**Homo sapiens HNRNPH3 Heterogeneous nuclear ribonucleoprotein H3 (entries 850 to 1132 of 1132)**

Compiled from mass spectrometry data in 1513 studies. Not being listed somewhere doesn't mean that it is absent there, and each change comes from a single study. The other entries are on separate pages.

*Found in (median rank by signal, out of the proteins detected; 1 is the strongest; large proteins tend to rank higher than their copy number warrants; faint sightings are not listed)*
- tumor interstitial fluid [rank 1300 of 2200 (1 study)]
- soleus muscle [rank 2000 of 4700 (2 studies, 1100 to 2900)]
- melanoma [rank 2500 of 7300 (3 studies, 460 to 2500)]
- type 1 skeletal muscle fibers [rank 1300 of 1900 (1 study)]
- HFE145 cells [rank 1500 of 2400 (1 study)]
- monocyte-derived dendritic cells [rank 1400 of 2100 (1 study)]
- UPMD2 cells [rank 1700 of 3200 (1 study)]
- placenta barrier model [rank 2600 of 7000 (1 study)]
- MKN45 cells [rank 1500 of 2400 (1 study)]
- adipocytes [rank 1900 of 3700 (2 studies, 1700 to 2100)]
- nasal mucosa [rank 2000 of 4000 (1 study)]
- hepatocyte-like cells [rank 1900 of 3300 (1 study)]
- KM12L4a cells [rank 2600 of 5600 (1 study)]
- liver spheroids [rank 2200 of 3600 (2 studies, 850 to 3600)]
- NCI-H929 cells [rank 3400 of 8500 (1 study)]
- UPMM2 cells [rank 2100 of 3000 (1 study)]
- differentiated neural progenitor cells [rank 3300 of 5900 (1 study)]
- pleura [rank 3300 of 5500 (1 study)]
- sperm [rank 3400 of 5000 (3 studies, 2000 to 5000)]

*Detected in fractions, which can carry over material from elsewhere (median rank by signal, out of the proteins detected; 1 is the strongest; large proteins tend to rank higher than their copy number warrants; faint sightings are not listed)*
- HEK293F cells, nucleus [rank 57 of 5100 (1 study)]
- U2OS cells, chromatin [rank 48 of 3100 (1 study)]
- frontal cortex, sarkosyl-insoluble fraction [rank 45 of 2100 (1 study)]
- THP-1 macrophages, culture medium [rank 22 of 430 (1 study)]
- HAP1 cells, nucleus [rank 64 of 2400 (1 study)]
- U2OS cells, nucleus [rank 64 of 2300 (2 studies)]
- HEK293 cells, Sarkosyl-soluble fraction [rank 87 of 3300 (1 study)]
- fetal cortex cerebroids, soluble ECM fraction [rank 82 of 2800 (1 study)]
- Jurkat cells, nucleus [rank 68 of 1900 (1 study)]
- foreskin fibroblasts, nucleus [rank 110 of 4500 (1 study)]
- naive pluripotent stem cells, chromatin [rank 130 of 5600 (1 study)]
- rhabdomyosarcoma cells, membranes [rank 120 of 4500 (1 study)]
- cerebral cortex, sarkosyl-insoluble fraction [rank 78 of 1800 (1 study)]
- SU-DHL-5 cells, chromatin [rank 110 of 3400 (1 study)]
- SH-SY5Y cells, extracellular neuromelanin-like granules [rank 83 of 1900 (1 study)]
- U2OS cells, microtubule-enriched residue [rank 100 of 2800 (1 study)]
- KU812 cells, RNA-binding proteome [rank 76 of 1400 (1 study)]
- H1299 cells, nuclear inclusions [rank 120 of 3300 (1 study)]
- stomach, ultrafiltrate below 10 kDa [rank 90 of 1700 (1 study)]
- IMR-90 cells, insoluble fraction [rank 190 of 7300 (1 study)]
- kidney organoids, extracellular matrix [rank 140 of 3500 (1 study)]
- RPE1 cells, chromatin [rank 170 of 4600 (1 study)]
- MDA-MB-231 cells, nucleus [rank 180 of 4600 (1 study)]
- KBM-7 cells, chromatin [rank 160 of 3200 (1 study)]
- NCI-H358 cells in decellularized lung scaffold, extracellular matrix extract (Homo sapiens with Rattus norvegicus) [rank 160 of 3000 (1 study)]
- A549 cells, nucleus [rank 120 of 1500 (1 study)]
- HEK293T cells, microsomes [rank 260 of 6400 (1 study)]
- REH cells, nucleus [rank 120 of 1400 (1 study)]
- engineered vascular tissue, ECM-enriched extract (guanidine) [rank 290 of 7800 (1 study)]
- NCI-H358 tumoroids, extracellular matrix extract [rank 180 of 2500 (1 study)]
- HEK293T cells, polyG inclusions [rank 83 of 520 (1 study)]
- HEK293 cells, nucleus [rank 130 of 1200 (1 study)]
- HD-MB03 cells, nucleus [rank 170 of 2200 (1 study)]
- MIA PaCa-2 cells, membranes [rank 180 of 2300 (1 study)]
- 16HBE14o- cells, microvesicles [rank 240 of 3800 (1 study)]
- OMM2.5 cells, extracellular vesicles [rank 160 of 1600 (1 study)]
- cerebral cortex, microvessels [rank 320 of 6100 (1 study)]
- HEK293 cells, chromatin [rank 280 of 4500 (1 study)]
- IMR-90 cells, soluble fraction [rank 360 of 7100 (1 study)]
- HEK293T cells, FUS droplets [rank 210 of 2400 (1 study)]
- KG-1a cells, SMA-resistant membranes [rank 240 of 2700 (1 study)]
- HCT116 cells, nucleus [rank 280 of 3500 (3 studies, 83 to 710)]
- HEK293 cells, nucleoplasm [rank 290 of 3700 (2 studies, 100 to 480)]
- K562 cells, lysosomal insoluble fraction [rank 320 of 3600 (1 study)]
- Huh7 cells, nucleus [rank 350 of 4200 (1 study)]
- HEK293 cells, mitochondria [rank 460 of 7000 (2 studies, 420 to 500)]
- U2OS cells, SDS-insoluble fraction [rank 180 of 1000 (1 study)]
- fibroblasts, nucleus (Homo sapiens with Murine respirovirus) [rank 460 of 6600 (1 study)]
- liver, RIPA-insoluble fraction [rank 220 of 1600 (1 study)]
- KE-37 cells, centrosomes [rank 320 of 3000 (1 study)]
- kidney tubulointerstitium, extracellular matrix-enriched fraction [rank 230 of 1500 (1 study)]
- glioblastoma cells, mitochondria-associated membranes [rank 510 of 7500 (1 study)]
- breast cancer bone metastatic cells, Dact1 condensates [rank 200 of 1100 (1 study)]
- cerebral cortex, insoluble fraction [rank 210 of 1200 (1 study)]
- fibroblasts, nucleus [rank 520 of 6600 (1 study)]
- BLaER1 cells, chromatin [rank 460 of 4800 (1 study)]
- MCF7 cells, nucleus [rank 220 of 980 (1 study)]
- kidney organoids, cellular fraction [rank 470 of 4100 (1 study)]
- K562 cells, lysosomes [rank 470 of 3700 (1 study)]
- K562 cells, NP-40-soluble fraction [rank 570 of 5400 (1 study)]
- apoptotic bodies, extracellular vesicles [rank 370 of 2200 (1 study)]
- virions (Zaire ebolavirus with Homo sapiens) [rank 460 of 3300 (1 study)]
- NGP cells, plasma membrane [rank 600 of 5500 (1 study)]
- BEAS-2B cells, nucleus [rank 510 of 3600 (1 study)]
- retina, lysis buffer extract [rank 580 of 4400 (1 study)]
- iPSC-derived motor neurons, synaptosomes [rank 510 of 3300 (1 study)]
- angular gyrus, sarkosyl-insoluble fraction [rank 790 of 7500 (1 study)]
- AMO-1 cells, cell surface [rank 540 of 3300 (2 studies, 340 to 730)]
- engineered vascular tissue, soluble extract [rank 840 of 8100 (1 study)]
- MCF-7 cells, extracellular vesicles [rank 460 of 2400 (2 studies, 290 to 620)]
- pancreatic cancer cell lines, nucleus [rank 500 of 2800 (1 study)]
- OE21 cells, culture medium [rank 330 of 1200 (1 study)]
- 16HBE14o- cells, microvesicles (Homo sapiens with Mycobacteroides abscessus) [rank 650 of 4500 (1 study)]
- HEK293F cells, sucrose cushion pellet [rank 440 of 2000 (1 study)]
- HL-60 cells, nucleus [rank 360 of 1300 (1 study)]
- Jurkat cells, SMA-resistant membranes [rank 380 of 1500 (1 study)]
- BV-173 cells, cell surface [rank 500 of 2500 (1 study)]
- HEK293T cells, culture medium [rank 410 of 1600 (1 study)]
- Jurkat cells, extracellular vesicles [rank 710 of 4600 (1 study)]
- SW480 cells, culture medium [rank 760 of 5100 (1 study)]
- fetal cortex cerebroids, cellular CHAPS-soluble fraction [rank 560 of 2700 (1 study)]
- PC-3 cells, membranes [rank 740 of 4600 (1 study)]
- retina, RIPA buffer extract [rank 750 of 4600 (1 study)]
- umbilical vein endothelial cells, mitochondria [rank 600 of 2900 (1 study)]
- fetal cortex cerebroids, insoluble extracellular matrix fraction [rank 560 of 2500 (1 study)]
- iPSC-derived cortical neurons, insoluble fraction [rank 640 of 3200 (1 study)]
- BxPC-3 cells, culture medium [rank 580 of 2600 (1 study)]
- colorectal cancer cell lines, culture medium [rank 770 of 4100 (1 study)]
- pancreatic cancer cell lines, culture medium [rank 790 of 4100 (1 study)]
- HIPEC cells, extracellular vesicles (Homo sapiens with Human betaherpesvirus 5) [rank 580 of 2300 (1 study)]
- RPE1 cells, DNA-protein cross-links [rank 580 of 2200 (1 study)]
- Caco-2 cells, culture medium [rank 580 of 2200 (1 study)]
- MM.1S cells, cell surface [rank 680 of 2900 (1 study)]
- myoblasts, membranes [rank 700 of 3000 (1 study)]
- U2OS cells, mitochondrial membranes [rank 770 of 3600 (1 study)]
- HIPEC cells, extracellular vesicles [rank 620 of 2200 (1 study)]
- iPSC-derived cardiac fibroblast matrix, decellularized extracellular matrix [rank 990 of 5700 (1 study)]
- iPSC-derived astrocytes, culture medium [rank 760 of 3100 (1 study)]
- LS1034 cells, culture medium [rank 1100 of 5700 (1 study)]
- PANC-1 cells, culture medium [rank 760 of 2800 (1 study)]
- MIA PaCa-2 cells, culture medium [rank 730 of 2600 (1 study)]
- lung cancer cell lines, culture medium [rank 940 of 4100 (1 study)]
- ARH-77 cells, cell surface [rank 750 of 2500 (1 study)]
- vascular smooth muscle cells, extracellular vesicles [rank 940 of 3900 (1 study)]
- NCCIT cells, membranes [rank 900 of 3400 (1 study)]
- cancer-associated fibroblasts, culture medium [rank 1000 of 4100 (1 study)]
- MDA-MB-231 cells, cytosol [rank 1000 of 4200 (1 study)]
- HEK293F cells, microsomes [rank 970 of 3500 (1 study)]
- LAPC-4 cells, extracellular vesicles [rank 1200 of 5600 (1 study)]
- colorectal cancer organoids, culture medium [rank 1100 of 3700 (1 study)]
- SK-N-BE(2)-C cells, plasma membrane [rank 1400 of 4900 (1 study)]
- HBEC34-KT cells, culture medium [rank 1500 of 5000 (1 study)]
- spinal cord, synaptoneurosomes [rank 1600 of 5500 (1 study)]

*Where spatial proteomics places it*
- nucleus [U2OS cells, NCI-H1568 cells, NCI-H1975 cells, NCI-H2009 cells, NCI-H727 cells, MRC-5 cells, fibroblasts, liver, HEK293 cells, SGBS adipocytes, SGBS preadipocytes, HCT116 cells, CFBE41o- cells]

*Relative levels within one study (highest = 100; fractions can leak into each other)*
- bone cancer cell lines 100, autonomic ganglia cancer cell lines 71, endometrium cancer cell lines 68, esophagus cancer cell lines 64, down to kidney cancer cell lines 35
- embryoid bodies 100, induced pluripotent stem cells 69, foreskin fibroblasts 45
- BV-173 cells cell surface 100, BEL-1 cells cell surface 71, SEM cells cell surface 52, KOPN-8 cells cell surface 52, down to EBV B lymphoblastoid cells cell surface 26
- SET-2 cells 100, HEL92.1.7 cells 67, NB4 cells 66, KG-1a cells 54, down to OCI-AML3 cells 29
- RPMI-7951 cells 100, G-361 cells 56, A375 cells 55, SK-MEL-1 cells 48, down to SH-4 cells 40
- KYSE-270 cells 100, SU.86.86 cells 99, TT cells 73, COR-L24 cells 41
- embryonic stem cells 100, 2102Ep cells 72, foreskin fibroblasts 42
- induced pluripotent stem cells 100, iPSC-derived endothelial cells 24, HUVEC 19
- stromal vascular fraction 100, white adipose tissue 70, adipocytes 39
- U2OS cells 100, RPE1 cells 86, HEK293T cells 66, HCT116 cells 48
- SW1990 cells 100, MIA PaCa-2 cells 83, Panc 10.05 cells 77, HPAC cells 72, down to AsPC-1 cells 49
- PH5CM-LTb1 cells 100, PH5CH-LTm cells 96, HLE cells 83, PH5CH cells 82, down to HuH-1 cells 48
- NIH:OVCAR-3 cells 100, A2780 cells 92, CaOV3 cells 85, SK-OV-3 cells 82, down to KURAMOCHI cells 45
- fractions of neural stem cells: nucleus 100, whole 22, cytosol 20
- fractions of HEK293T cells: microsomes 100, whole 46, REEP5-positive ER membrane vesicles 7
- fractions of HEK293T cells: microsomes 100, whole 57, SEC61b-positive ER membrane vesicles 22
- fractions of MDA-MB-231 cells: small extracellular vesicles 100, blebbisomes 63, motile vesicles 41, large extracellular vesicles 30

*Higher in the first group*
- human A673 Ewing sarcoma cells with doxycycline-inducible EWSR1-FLI1 shRNA | doxycycline-induced EWSR1-FLI1 knockdown vs untreated | 1.6-fold (n=3)
- primary human brain astrocytes cultured from healthy cortical tissue | HIV-1 and SARS-CoV-2 co-infection vs mock | 1.7-fold (n=3)
- human C3A hepatocellular carcinoma cells | 3D culture vs 2D culture | 1.7-fold (n=3)
- human cerebral organoids derived from stem cells | day 25 vs day 0 of differentiation | 1.7-fold (n=4)
- human cerebral organoids derived from stem cells | day 43 vs day 0 of differentiation | 1.4-fold (n=4)
- 10-week cortical organoids differentiated from human induced pluripotent stem cells vs human induced pluripotent stem cells (UCLiOO017-A-1 line) | cortical organoids (IDMA medium) vs undifferentiated iPSCs | 1.9-fold (n=3)
- 10-week cortical organoids differentiated from human induced pluripotent stem cells vs human induced pluripotent stem cells (UCLiOO017-A-1 line) | cortical organoids (BrainPhys medium) vs undifferentiated iPSCs | 1.6-fold (n=3)
- human cultured cells | cysteine vs untreated | 1.9-fold (n=3)
- embryoid bodies differentiated from human hi12 iPSCs vs human hi12 induced pluripotent stem cells | embryoid bodies vs iPSCs | 1.4-fold (n=3)
- human HCT116 colorectal cancer cells | CSC-enriched spheroids in serum-free 3D culture vs adherent parental cells in serum-containing medium | 4.6-fold (n=3)
- human HEK293T cells | chronic heat stress 39 °C for 1 day vs 37 °C, wild type | 1.5-fold (n=3)
- human HEK293T cells | chronic heat stress 39 °C for 1 day vs 37 °C, Hsp90α knockout | 1.6-fold (n=3)
- human HEK293T cells | chronic heat stress 39 °C for 4 days vs 37 °C, Hsp90β knockout | 1.6-fold (n=3)
- human HEK293T cells | MLN4924 vs DMSO in complete medium | 1.9-fold (n=4)
- induced hepatocytes differentiated from human iPSCs in culture vs human induced pluripotent stem cells | induced hepatocytes vs iPSCs, both control | 2.2-fold (n=5)
- human iPSC-derived NGN2-induced glial-free excitatory neurons (igNeurons) differentiated from iPSCs | 9 days of differentiation vs undifferentiated iPSCs | 1.5-fold (n=3)
- human induced pluripotent stem cells 201B7 vs human dermal fibroblasts HDF1388 in culture | iPSC 201B7 vs parental dermal fibroblasts | 1.9-fold (n=3)
- small extracellular vesicles from the supernatant of human iPSC-derived astrocytes | JC polyomavirus infection (day 14) vs mock infection | 2.7-fold (n=4)
- small extracellular vesicles from the supernatant of human iPSC-derived astrocytes | JC polyomavirus infection (day 21) vs mock infection | 3.9-fold (n=4)
- small extracellular vesicles from the supernatant of human iPSC-derived astrocytes | JC polyomavirus infection (day 28) vs mock infection | 4.1-fold (n=4)
- human NGN3-inducible iPSC-derived neurons (NGN3m line) differentiated in culture | day 5 vs day 0 of doxycycline-induced NGN3 differentiation | 2.3-fold (n=3)
- human NGN3-inducible iPSC-derived neurons (NGN3m line) differentiated in culture | day 5 vs day 3 of doxycycline-induced NGN3 differentiation | 1.7-fold (n=3)
- human Ff-I01 iPSCs differentiated into hepatocyte-like cells in 2D culture | day 7 of differentiation vs day 0 iPSCs | 1.8-fold (n=3)
- human Ff-I01 iPSCs differentiated into hepatocyte-like cells in 2D culture | day 9 of differentiation vs day 0 iPSCs | 1.7-fold (n=3)
- human Ff-I01 iPSCs differentiated into hepatocyte-like cells in 2D culture | day 11 of differentiation vs day 0 iPSCs | 1.4-fold (n=3)
- formalin-fixed paraffin-embedded kidney explant tissue from humans | diabetic kidney disease vs non-diseased kidney | 1.5-fold (n=5)
- RIPA-soluble protein fraction of human liver tissue | severe alcohol-related hepatitis vs healthy liver | 1.8-fold (n=11)
- RIPA-soluble protein fraction of human liver tissue | alcohol-related cirrhosis vs healthy liver | 1.7-fold (n=11)
- airway cells laser-microdissected from human lung tissue sections | fibrotic uninvolved airways vs non-fibrotic control airways | 1.6-fold (n=6)
- WHO grade I meningioma tumour tissue from patients | formalin-fixed paraffin-embedded vs fresh frozen preservation | 1.8-fold (n=8)
- human MIA PaCa-2 pancreatic cancer cells | JPH203 vs untreated | 1.3-fold (n=3)
- neural progenitor cells differentiated from human induced pluripotent stem cells vs human induced pluripotent stem cells | neural progenitor cells vs pluripotent stem cells | 1.6-fold (n=6)
- 3D neural stem cell spheroids derived from human SBAD2 iPSCs by neural induction vs human SBAD2 induced pluripotent stem cells | day 21 neural stem cells vs day 0 iPSCs | 1.7-fold (n=5)
- formalin-fixed paraffin-embedded pancreas tissue from people | acinar cell carcinoma vs normal | 2.7-fold (n=9)
- formalin-fixed paraffin-embedded pancreas tissue from people | pancreatoblastoma vs normal | 2.9-fold (n=9)
- in vitro differentiated human SGBS adipocytes | 10 µM TBBPA vs DMSO (8 days) | 1.5-fold (n=4)
- formalin-fixed paraffin-embedded soft tissue sarcoma tumours from patients | synovial sarcoma vs undifferentiated pleomorphic sarcoma | 1.7-fold (n=8)
- human pluripotent stem cells differentiating into cerebral organoids | 8 days vs 0 min of differentiation | 1.4-fold (n=4)
- human SW620 colorectal cancer cells | oxaliplatin vs untreated, both with scramble siRNA | 2.3-fold (n=3)
- human SW620 colorectal cancer cells | oxaliplatin vs untreated, both with OGT knockdown | 2.1-fold (n=3)
- formalin-fixed paraffin-embedded testis biopsies from men with azoospermia | Sertoli cell only syndrome vs obstructive azoospermia with normal spermatogenesis | 2.1-fold (n=9)

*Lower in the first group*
- human 22Rv1 prostate cancer cells vs human RWPE-1 benign prostate epithelial cells | 22Rv1 prostate cancer cells vs benign RWPE-1 cells, both in MEM | 2.5-fold (n=3)
- human A1847 ovarian cancer cells | dBET6-resistant vs parental | 1.9-fold (n=4)
- human A1847 ovarian cancer cells | thalidomide-degrader-resistant vs parental | 1.9-fold (n=4)
- primary B cells isolated from human peripheral blood and cultured | EBV infection (4 days) vs uninfected | 1.4-fold (n=3)
- primary B cells isolated from human peripheral blood and cultured | EBV infection (7 days) vs uninfected | 1.6-fold (n=3)
- primary B cells isolated from human peripheral blood and cultured | EBV infection (14 days) vs uninfected | 1.5-fold (n=3)
- primary B cells isolated from human peripheral blood and cultured | EBV infection (28 days) vs uninfected | 1.5-fold (n=3)
- colon mucosa from surgical resections of humans | inflamed Crohn's disease vs non-IBD control | 1.6-fold (n=8)
- adipocytes differentiated in culture from stromal vascular fraction cells of human subcutaneous adipose tissue | rosiglitazone vs solvent control | 1.9-fold (n=7)
- human induced pluripotent stem cells undergoing hepatogenic differentiation | day 12 of hepatogenic differentiation vs day 0 undifferentiated | 2.1-fold (n=4)
- human induced pluripotent stem cells undergoing hepatogenic differentiation | day 12 of HC3X differentiation vs day 0 undifferentiated | 2.7-fold (n=4)
- human induced pluripotent stem cells undergoing hepatogenic differentiation | day 20 of HC3X differentiation vs day 0 undifferentiated | 2.2-fold (n=4)
- human hTERT RPE-1 retinal pigment epithelial cells | ionizing radiation-induced senescence vs proliferating cells | 2.6-fold (n=4)
- NP-40-insoluble fraction of human IMR90 lung fibroblasts | replicative senescent vs proliferative | 1.6-fold (n=4)
- H9 human embryonic stem cells differentiating into induced neurons by NGN2 induction | day 2 vs day 0 of neuronal differentiation | 1.4-fold (n=2)
- human iPSC-derived cardiomyocytes | day 60 vs day 5 of maturation, wild type | 3-fold (n=3)
- human iPSC-derived endothelial cells vs human induced pluripotent stem cells | iPSC-derived endothelial cells (day 21) vs undifferentiated iPSCs | 3.5-fold (n=3)
- human induced pluripotent stem cells differentiated into keratinocytes in culture | day 17 of differentiation vs day 0 | 1.6-fold (n=5)
- human Ff-I01 iPSCs differentiated into hepatocyte-like cells in 2D culture | day 21 of differentiation vs day 0 iPSCs | 3.2-fold (n=3)
- human K029A melanoma cells | chronic BRAF-inhibitor resistant vs parental, both DMSO-treated | 1.4-fold (n=3)
- NP-40-soluble proteins of human K562 cells | heat shock (0 h recovery) vs mock shock | 1.9-fold (n=3)
- NP-40-soluble proteins of human K562 cells | heat shock (1 h recovery) vs mock shock | 1.8-fold (n=3)
- NP-40-soluble proteins of human K562 cells | heat shock (2 h recovery) vs mock shock | 1.7-fold (n=3)
- NP-40-soluble proteins of human K562 cells | heat shock (3 h recovery) vs mock shock | 1.7-fold (n=3)
- lysosomes isolated by Lyso-IP from human K562 CRISPRi cells (total lysosomal extract) | MYLIP knockdown vs non-targeting control | 1.9-fold (n=3)
- lysosomes isolated by Lyso-IP from human K562 CRISPRi cells (total lysosomal extract) | ATP6V1E1 knockdown vs non-targeting control | 2.9-fold (n=3)
- fresh-frozen tumour tissue from patients with liver or bile duct cancers | hepatocellular carcinoma vs intrahepatic cholangiocarcinoma on normal liver | 2.3-fold (n=6)
- human LNCaP prostate cancer cells vs human RWPE-1 benign prostate epithelial cells | LNCaP prostate cancer cells vs benign RWPE-1 cells, both in MEM | 5.3-fold (n=3)
- monocyte-derived myeloid cells from healthy human blood donors vs monocytes from healthy human blood donors | M1 macrophages vs monocytes | 1.7-fold (n=3)
- human MDA-MB-231 breast cancer cells | PLXNB2 siRNA knockdown vs control siRNA, both as clusters | 1.5-fold (n=3)
- human MDA-MB-231 breast cancer cells | palbociclib (7 days) vs DMSO, in serum-containing medium | 2.1-fold (n=2)
- human MDA-MB-231 breast cancer cells | palbociclib (7 days) vs DMSO, serum-free medium for the last 24 h | 1.9-fold (n=3)
- pancreatic cells differentiated in vitro from human embryonic stem cell line HUES8 | day 59 duct-like organoids vs day 13 pancreatic progenitors | 1.5-fold (n=3)
- human PC3 prostate cancer cells vs human RWPE-1 benign prostate epithelial cells | PC3 prostate cancer cells vs benign RWPE-1 cells, both in MEM | 2.2-fold (n=3)
- human RPE1 cells arrested in G1 with palbociclib | palbociclib 6 days vs 2 days | 1.5-fold (n=3)
- human RPE1 cells arrested in G1 with palbociclib | palbociclib alone (enlarged) vs palbociclib plus Torin1 for 6 days | 1.3-fold (n=3)
- human RPE1 cells arrested in G1 with palbociclib | enlarged cells vs contact-inhibited cells, both in palbociclib for 6 days | 1.3-fold (n=3)
- skin biopsies of human volunteers and psoriasis patients | psoriatic lesional skin vs healthy skin | 1.8-fold (n=5)
- human U2OS osteosarcoma cells | Nutlin-3a (24 h) vs DMSO, in parental cells | 1.5-fold (n=10)
- decalcified lumbar vertebral cancellous bone from human cadavers | osteoblastic vs osteolytic prostate cancer bone metastasis | 1.7-fold (n=14)
- human WERI-RB1 retinoblastoma cells | etoposide-resistant WERI-ETOR vs parental WERI-RB1 | 1.9-fold (n=5)
- human WI-38 fibroblast cells | aging vs control | 2.3-fold

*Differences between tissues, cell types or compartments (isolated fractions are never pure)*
- Homo sapiens | embryonal carcinoma cells vs foreskin fibroblasts | 1.5-fold higher (n=3)
- Homo sapiens | primary adipocytes vs stromal vascular fraction | 2.5-fold lower (n=7)
- guanidine-HCl extracts of thoracic aortic aneurysm tissue from patients | anion exchange late peak vs protein extract | 6.2-fold lower (n=4)
- Homo sapiens CD4+ T cells | nucleus vs cytosol, resting cells | 7.8-fold higher (n=3)
- cortical brain tissue of healthy adult humans | isolated cerebral vessels vs bulk cortical tissue | 4.6-fold higher (n=4)
- Homo sapiens cultured cells | nucleus vs cytoplasm in mock-infected cells | 100-fold higher (n=4)
- formalin-fixed paraffin-embedded mid-gestation human fetal brain tissue (14-16 gestational weeks) | dorsal subventricular zone vs cerebral cortex | 2.3-fold lower (n=6)
- Homo sapiens | embryonic stem cells vs foreskin fibroblasts | 2.4-fold higher (n=3)
- Homo sapiens | fibroblasts vs iPSCs | 1.5-fold lower (n=3)
- Homo sapiens foreskin fibroblasts | nuclear vs cytoplasmic fraction, mock-infected | 30-fold higher (n=3)
- Homo sapiens HEK293 cells | plasma membrane vs whole cell lysate | 9.7-fold lower (n=3)
- Homo sapiens HEK293F cells | nuclear fraction vs cytoplasmic fraction | 61-fold higher (n=4)
- human HEK293T cells expressing cleavable epitope-tagged REEP5 | microsomes vs cell lysate | 2.1-fold higher (n=3)
- human HEK293T cells expressing cleavable epitope-tagged SEC61b | microsomes vs cell lysate | 1.7-fold higher (n=3)
- Homo sapiens | HepG2 cells vs PH5CH hepatocytes | 1.6-fold lower (n=3)
- Homo sapiens | HT-29 cells vs iPSCs | 1.5-fold lower (n=3)
- Homo sapiens | Huh-7 Lunet hepatoma cells vs HEK293 cells | 2.2-fold higher (n=4)
- Homo sapiens | HUVECs vs iPSCs | 3.6-fold lower (n=3)
- Homo sapiens iPSC-derived cortical neurons | neurites vs somata, wild-type ZNF804A | 2.6-fold lower (n=5)
- extracellular vesicles from conditioned medium of human Jurkat cells | 30,000 g pellet vs 10,000 g pellet | 1.8-fold lower (n=3)
- extracellular vesicles from conditioned medium of human Jurkat cells | 100,000 g pellet vs 10,000 g pellet | 2.7-fold lower (n=3)
- Homo sapiens | KURAMOCHI vs NIHOVCAR3 cells | 2.2-fold lower (n=6)
- Homo sapiens | KURAMOCHI vs CAOV3 cells | 1.8-fold lower (n=6)
- sorted cells of the IDH1-mutant astrocytoma-derived line LGG275 after growth factor withdrawal | CD44-negative GLAST-negative oligodendrocyte-like cells vs CD44-positive GLAST-positive astrocyte-like cells | 2-fold higher (n=3)
- Homo sapiens | liver sinusoidal endothelial cells vs hepatocytes | 1.9-fold higher (n=3)
- extracellular vesicles from human MDA-MB-231 breast cancer cells | MoVes vs small EVs | 2.3-fold lower (n=3)
- human neural stem cells | nucleus vs whole cell input | 4.4-fold higher (n=4)
- human neural stem cells | nucleus vs cytosol | 4.8-fold higher (n=4)
- Homo sapiens | hSYN1::dTomato+ neurons vs SOX2::EGFP+ progenitors at day 90 | 1.3-fold higher (n=3)
- Homo sapiens | stroma vs tumor epithelium | 1.6-fold lower (n=15)
- Homo sapiens | RKO cells vs iPSCs | 1.6-fold lower (n=3)
- formalin-fixed paraffin-embedded mid-gestation human fetal brain tissue (14-16 gestational weeks) | spinal cord vs cerebral cortex | 3.3-fold lower (n=6)
- human SW480 colorectal cancer cells | small membrane-bound remnants vs cell lysate | 16-fold lower (n=3)
- human SW620 colorectal cancer cells | small membrane-bound remnants vs cell lysate | 2.9-fold lower (n=3)
- Homo sapiens | visceral vs subcutaneous adipose tissue | 1.6-fold higher (n=32)

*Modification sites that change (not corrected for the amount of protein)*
- K76 ubiquitination (GlyGly on lysine) (P31942): human HepG2 cells stably transduced with lentivirus | serpinc1 overexpression vs control lentivirus | 16-fold higher (n=3)
- S14 phosphorylation (P31942): human PANC-1 pancreatic carcinoma cells | vvDD-IL2 vaccinia virus infection vs mock | 2.8-fold higher (n=4)
- S216 phosphorylation (P31942): human SW837 colorectal cancer cells | MRTX1257 (72 h) vs DMSO | 1.7-fold lower (n=4)
- S275 phosphorylation (P31942): human cardiac myocytes (HCM) in culture | 10% serum (10 min) vs untreated | 1.6-fold lower (n=4)
- S298 phosphorylation (P31942): human foreskin fibroblast HFF-1 cells | monkeypox virus infection (24 h) vs mock | 2.3-fold higher (n=5)
- S298 phosphorylation (P31942): human MM.1S multiple myeloma cells | 18 nM carfilzomib (24 h) vs DMSO | 9.2-fold higher (n=3)
- S298 phosphorylation (P31942): human pancreatic ductal adenocarcinoma cells | copanlisib plus subasumstat (24 h) vs vehicle control (24 h) | 1.8-fold higher (n=3)
- S298 phosphorylation (P31942): human retinal pigment epithelial cells | okadaic acid vs untreated | 3.1-fold higher (n=3)
- S298 phosphorylation (P31942): human pluripotent stem cells differentiating into cerebral organoids | 4 days vs 0 min of differentiation | 1.3-fold higher (n=4)
- S298 phosphorylation (P31942): human pluripotent stem cells differentiating into cerebral organoids | 8 days vs 0 min of differentiation | 1.5-fold higher (n=4)
- S328 phosphorylation (P31942): human PANC-1 pancreatic carcinoma cells | vvDD-IL2 vaccinia virus infection vs mock | 2.6-fold higher (n=4)
- S338 phosphorylation (P31942): human PANC-1 pancreatic carcinoma cells | vvDD-IL2 vaccinia virus infection vs mock | 1.7-fold higher (n=4)
- T314 phosphorylation (P31942): human BL-2 Burkitt lymphoma cells | 30 min anti-IgM stimulation vs unstimulated, both with DMSO solvent | 1.5-fold lower (n=2)
- Y181 phosphorylation (P31942): human SW620 colorectal carcinoma cells | regorafenib, selumetinib, vemurafenib and GDC-0994 combination vs vehicle | 1.6-fold higher (n=2)
- Y296 phosphorylation (P31942): human K562 chronic myeloid leukemia cells and their imatinib-resistant derivative ImR | imatinib-resistant ImR vs parental K562, both drug-free | 2.1-fold higher (n=4)